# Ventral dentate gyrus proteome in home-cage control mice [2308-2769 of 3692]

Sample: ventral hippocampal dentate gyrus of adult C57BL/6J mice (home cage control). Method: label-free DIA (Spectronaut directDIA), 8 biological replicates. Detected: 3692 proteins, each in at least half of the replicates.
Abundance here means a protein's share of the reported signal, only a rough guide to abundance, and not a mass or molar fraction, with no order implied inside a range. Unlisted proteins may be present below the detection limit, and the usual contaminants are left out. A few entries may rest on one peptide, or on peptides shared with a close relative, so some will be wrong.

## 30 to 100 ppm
gene	accession
Abcb7	Q61102
Acin1	Q9JIX8
Acp6	Q8BP40
Adcy1	O88444
Adissp	Q9D1K7
Agpat4	Q8K4X7
Akt3	Q9WUA6
Aldh18a1	Q9Z110
Apeh	Q8R146
Arhgef6	Q8K4I3
Arl8a	Q8VEH3
Armt1	A6H630
Bag5	Q8CI32
Carm1	Q9WVG6
Chmp1a	Q921W0
Chmp7	Q8R1T1
Ciapin1	Q8WTY4
Cope	O89079
Cyth2	P63034
Ddx46	Q569Z5
Dglucy	Q8BH86
Dnm2	P39054
Drap1	Q9D6N5
Drg1	P32233
Fam177a1	Q8BR63
Gaa	P70699
Gabrb1	P50571
Gamt	O35969
Glyr1	Q922P9
Golt1b	Q9CR60
Gpt	Q8QZR5
Grcc10	O35127
Gtf2i	Q9ESZ8
Hdhd3	Q9CYW4
Hdlbp	Q8VDJ3
Homer2	Q9QWW1
Igsf21	Q7TNR6
Itm2b	O89051
Lnpk	Q7TQ95
Lzic	Q8K3C3
Magi2	Q9WVQ1
Manf	Q9CXI5
Map2k6	P70236
Mical3	Q8CJ19
Mtap	Q9CQ65
Ncoa5	Q91W39
Ndufaf2	Q59J78
Ndufaf3	Q9JKL4
Nell2	Q61220
Nrbp2	Q91V36
Osbpl6	Q8BXR9
Oscp1	Q8BHW2
Pcbp3	P57722
Ppm1b	P36993
Prmt8	Q6PAK3
Psme2	P97372
Psme3	P61290
Rab27b	Q99P58
Rabl6	Q5U3K5
Rasgrf1	P27671
Rbm3	O89086
Rcc2	Q8BK67
Reep2	Q8VCD6
Retreg3	Q9CQV4
Sarm1	Q6PDS3
Scfd1	Q8BRF7
Sdcbp	O08992
Septin4	P28661
Sh2d5	Q8JZW5
Smarce1	O54941
Snx6	Q6P8X1
Srsf5	O35326
Ssbp1	Q9CYR0
Stim1	P70302
Stt3a	P46978
Stt3b	Q3TDQ1
Suclg2	Q9Z2I8
Timm22	Q9CQ85
Tmco1	Q921L3
Tmod1	P49813
Tomm40l	Q9CZR3
Trnt1	Q8K1J6
Tspan9	Q8BJU2
Txndc17	Q9CQM5
Vta1	Q9CR26

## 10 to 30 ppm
gene name	accession
Aarsd1	Q3THG9
Abcb8	Q9CXJ4
Abcd3	P55096
Abcf2	Q99LE6
Abhd10	Q6PE15
Abl2	Q4JIM5
Abraxas2	Q3TCJ1
Acaca	Q5SWU9
Acadsb	Q9DBL1
Acot2	Q9QYR9
Acsf3	Q3URE1
Acsl4	Q9QUJ7
Actl6b	Q99MR0
Adck1	Q9D0L4
Adgrb2	Q8CGM1
Adgrb3	Q80ZF8
Adss1	P28650
Ago2	Q8CJG0
Agpat5	Q9D1E8
Aimp2	Q8R010
Aip	O08915
Akr1b8	P45377
Ankfy1	Q810B6
Anxa2	P07356
Apba1	B2RUJ5
Apba2	P98084
Apool	Q78IK4
Appl2	Q8K3G9
Arfgef3	Q3UGY8
Arhgap32	Q811P8
Arhgef10	Q8C033
Arhgef12	Q8R4H2
Arih1	Q9Z1K5
Arl1	P61211
Arl15	Q8BGR6
Armc1	Q9D7A8
Armc6	Q8BNU0
Asap1	Q9QWY8
Ate1	Q9Z2A5
Atg4b	Q8BGE6
Atg5	Q99J83
Atl2	Q6PA06
Atp2c1	Q80XR2
Atp6ap1	Q9R1Q9
Atp6ap2	Q9CYN9
Atxn2l	Q7TQH0
Bckdha	P50136
Bcl2l1	Q64373
Bclaf1	Q8K019
Bcr	Q6PAJ1
Bcs1l	Q9CZP5
Blvrb	Q923D2
Bpgm	P15327
Brinp1	Q920P3
Btbd17	Q9DB72
Cacna1a	P97445
Cacna1b	O55017
Cacnb3	P54285
Cacng2	O88602
Camk1	Q91YS8
Camkk2	Q8C078
Capn1	O35350
Cars1	Q9ER72
Cbarp	Q66L44
Cbx5	Q61686
Ccar1	Q8CH18
Ccdc22	Q9JIG7
Ccdc47	Q9D024
Ccz1	Q8C1Y8
Cdc42bpa	Q3UU96
Cdc42se2	Q8BGH7
Cdh11	P55288
Cdk14	O35495
Cdv3	Q4VAA2
Cfap36	Q8C6E0
Chid1	Q922Q9
Clint1	Q99KN9
Clmn	Q8C5W0
Clpb	Q60649
Clstn1	Q9EPL2
Clvs2	Q8BG92
Cmtm5	Q9D6G9
Cnih2	O35089
Cnr1	P47746
Copg2	Q9QXK3
Coq6	Q8R1S0
Cpne5	Q8JZW4
Cryab	P23927
Cstb	Q62426
Ctnnbl1	Q9CWL8
Ctps1	P70698
Ctps2	P70303
Ctsa	P16675
Cul4a	Q3TCH7
Cx3cl1	O35188
Cyp51a1	Q8K0C4
Daam1	Q8BPM0
Dagla	Q6WQJ1
Dap3	Q9ER88
Dcun1d3	Q8K0V2
Ddx19a	Q61655
Ddx42	Q810A7
Dguok	Q9QX60
Dhrs7b	Q99J47
Dmd	P11531
Dnajc7	Q9QYI3
Dnal1	Q05A62
Dock10	Q8BZN6
Dock9	Q8BIK4
Dtymk	P97930
Dync1i2	O88487
Ech1	O35459
Efr3a	Q8BG67
Eif2b2	Q99LD9
Eif3m	Q99JX4
Eif4g1	Q6NZJ6
Elavl4	Q61701
Emb	P21995
Emc8	O70378
Enah	Q03173
Endog	O08600
Eps15	P42567
Exoc6b	A6H5Z3
F8a1	Q00558
FAM120A	Q6A0A9
Fam131b	Q3TY60
Fam234b	Q8BYI8
Fam241b	Q9D882
Fam98a	Q3TJZ6
Fdps	Q920E5
Fdxr	Q61578
Fhl2	O70433
Fkbp5	Q64378
Flii	Q9JJ28
Fmn2	Q9JL04
Fmnl1	Q9JL26
Folh1	O35409
Fsd1l	Q8BYN5
Galk1	Q9R0N0
Galk2	Q68FH4
Gba2	Q69ZF3
Gbe1	Q9D6Y9
Gclm	O09172
Gfod1	Q3UHD2
Glb1	P23780
Gldc	Q91W43
Gnb4	P29387
Gnpda2	Q9CRC9
Gpcpd1	Q8C0L9
Hccs	P53702
Hdac6	Q9Z2V5
Hddc2	Q3SXD3
Hdgfl3	Q9JMG7
Hid1	Q8R1F6
Hpx	Q91X72
Hsd17b11	Q9EQ06
Hsdl2	Q2TPA8
Hspa13	Q8BM72
Htra1	Q9R118
Iba57	Q8CAK1
Ilk	O55222
Inpp5j	P59644
Ipo9	Q91YE6
Iqsec3	Q3TES0
Isoc1	Q91V64
Itfg1	Q99KW9
Itgb1	P09055
Jph1	Q9ET80
Kcna4	Q61423
Kcnab1	P63143
Kcnc3	Q63959
Kcnj10	Q9JM63
Kcnj6	P48542
Kif3a	P28741
Kifbp	Q6ZPU9
Kpna4	O35343
Lamtor3	O88653
Lars2	Q8VDC0
Lpcat1	Q3TFD2
Lpcat4	Q6NVG1
Lsm12	Q9D0R8
Lsm2	O35900
Lyrm4	Q8K215
Lysmd2	Q9D7V2
Lzts3	A2AHG0
Macrod2	Q3UYG8
Maip1	Q8BHE8
Map7d2	A2AG50
Mapk8ip3	Q9ESN9
Marchf5	Q3KNM2
Mark1	Q8VHJ5
Mast3	Q3U214
Matk	P41242
Mcts1	Q9DB27
Mesd	Q9ERE7
Metap2	O08663
Mettl26	Q9DCS2
Mix23	Q8R3Q6
Mlc1	Q8VHK5
Mlst8	Q9DCJ1
Mon2	Q80TL7
Mrpl18	Q9CQL5
Mrpl23	O35972
Mrps2	Q924T2
Mrps22	Q9CXW2
Mrps23	Q8VE22
Mrps5	Q99N87
Mydgf	Q9CPT4
Myh14	Q6URW6
Naa50	Q6PGB6
Ncln	Q8VCM8
Ndel1	Q9ERR1
Ndufaf4	Q9D1H6
Ngef	Q8CHT1
Nlrx1	Q3TL44
Nmral1	Q8K2T1
Nol3	Q9D1X0
Nop58	Q6DFW4
Nrbp1	Q99J45
Nrp1	P97333
Nsdhl	Q9R1J0
Nt5m	Q8VCE6
Ntng1	Q8R4G0
Nucb1	Q02819
Nudt16	Q6P3D0
Nudt5	Q9JKX6
Osbpl8	B9EJ86
Pam	P97467
Pbdc1	Q9D0B6
Pcsk2	P21661
Pde12	Q3TIU4
Pde4d	Q01063
Pdp1	Q3UV70
Pex11b	Q9Z210
Pex14	Q9R0A0
Phaf1	Q922R1
Phospho1	Q8R2H9
Pigk	Q9CXY9
Pip4p1	Q3TWL2
Plcl1	Q3USB7
Plxnc1	Q9QZC2
Pnpt1	Q8K1R3
Ppih	Q9D868
Ppp1r2	Q9DCL8
Ppp1r21	Q3TDD9
Ppp2r2c	Q8BG02
Ppp2r2d	Q925E7
Ppp2r5b	Q6PD28
Ppp4r4	Q8C0Y0
Ppp6r3	Q922D4
Prepl	Q8C167
Prickle2	Q80Y24
Prkaa2	Q8BRK8
Prps2	Q9CS42
Psmf1	Q8BHL8
Ptn	P63089
Ptp4a2	O70274
Ptpra	P18052
Q8C3W1	Q8C3W1
Q91V76	Q91V76
Rab24	P35290
Rab2b	P59279
Rab30	Q923S9
Rab4a	P56371
Rab8a	P55258
Rab9b	Q8BHH2
Rasa3	Q60790
Rbm25	B2RY56
Rgs12	Q8CGE9
Rgs20	Q9QZB1
Rilpl1	Q9JJC6
Rmnd1	Q8CI78
Rnf11	Q9QYK7
Rnf126	Q91YL2
Rnf214	Q8BFU3
RO60	O08848
Robo2	Q7TPD3
Rpl22l1	Q9D7S7
Rps27a	P62983
Rras2	P62071
RtcA	Q9D7H3
Rtn4rl2	Q7M6Z0
Sbds	P70122
Scrg1	O88745
Scyl2	Q8CFE4
Sec23ip	Q6NZC7
Sec61a1	P61620
Selenbp1	P17563
Sema7a	Q9QUR8
Sephs1	Q8BH69
Serinc1	Q9QZI8
Serpine2	Q07235
Sestd1	Q80UK0
Sh2b1	Q91ZM2
Shisa9	Q9CZN4
Shmt2	Q9CZN7
Shroom2	A2ALU4
Sipa1l1	Q8C0T5
Sipa1l3	G3X9J0
Sirt5	Q8K2C6
Slc25a10	Q9QZD8
Slc39a12	Q5FWH7
Slc9a1	Q61165
Slirp	Q9D8T7
Smu1	Q3UKJ7
Snapin	Q9Z266
Snf8	Q9CZ28
Snrpa1	P57784
Sorcs2	Q9EPR5
Sparcl1	P70663
Specc1	Q5SXY1
Spock1	Q62288
Spock2	Q9ER58
Srp54	P14576
Srprb	P47758
Srsf4	Q8VE97
Stim2	P83093
Stk24	Q99KH8
Stk32c	Q8QZV4
Stk38l	Q7TSE6
Stx16	Q8BVI5
Stx8	O88983
Supv3l1	Q80YD1
Syn3	Q8JZP2
Syne1	Q6ZWR6
Syt17	Q920M7
Syt2	P46097
Taok2	Q6ZQ29
Tars3	Q8BLY2
Tbc1d13	Q8R3D1
Tbca	P48428
Tbcd	Q8BYA0
Tbcel	Q8C5W3
Tdrkh	Q80VL1
Them6	Q80ZW2
Thrap3	Q569Z6
Thrsp	Q62264
Tiam1	Q60610
Timm8a1	Q9WVA2
Tjp1	P39447
Tln1	P26039
Tm9sf2	P58021
Tm9sf3	Q9ET30
Tmpo	Q61029
Tnc	Q80YX1
Tomm20	Q9DCC8
Trappc11	B2RXC1
Trhde	Q8K093
Trim32	Q8CH72
Trp53i11	Q4QQM4
Ttc9	Q3V038
Ttr	P07309
Txnrd2	Q9JLT4
Uap1l1	Q3TW96
Uba6	Q8C7R4
Ube2d1	P61080
Ube4b	Q9ES00
Ubqln1	Q8R317
Ubqln4	Q99NB8
Ubxn1	Q922Y1
Uchl3	Q9JKB1
Urod	P70697
Usp11	Q99K46
Usp15	Q8R5H1
Usp47	Q8BY87
Vac14	Q80WQ2
Vkorc1l1	Q6TEK5
Vps13a	Q5H8C4
Vps36	Q91XD6
Vti1b	O88384
Wdr41	Q3UDP0
Wdr44	Q6NVE8
Wdr91	Q7TMQ7
Xpnpep3	B7ZMP1
Xpo5	Q924C1
Zer1	Q80ZJ6
Zyx	Q62523